TEK – Receptor protein-tyrosine kinase, Gallus gallus

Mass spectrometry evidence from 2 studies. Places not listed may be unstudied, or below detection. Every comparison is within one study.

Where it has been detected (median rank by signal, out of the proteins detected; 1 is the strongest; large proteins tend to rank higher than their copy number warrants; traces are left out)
- liver | #3400 of 5300 (1 study)

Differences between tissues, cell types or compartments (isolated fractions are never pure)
- migrasomes (collagen) vs cell body, in Gallus gallus embryo cells: 4.6x higher (n=3)
- migrasomes (trypsin) vs cell body, in Gallus gallus embryo cells: 3.2x higher (n=2)